# PE 19:1_20:4

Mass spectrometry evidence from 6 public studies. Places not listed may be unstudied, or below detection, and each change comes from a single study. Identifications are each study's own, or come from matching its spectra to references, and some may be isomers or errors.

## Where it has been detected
- liver (Mus musculus)  2 studies
- MIA PaCa-2 cells (Homo sapiens)  1 study
- Hep3B cells (Homo sapiens)  1 study
- retina (Mus musculus)  1 study
- mPDAC1 cells (Mus musculus)  1 study
- pancreatic cancer cells (Mus musculus)  1 study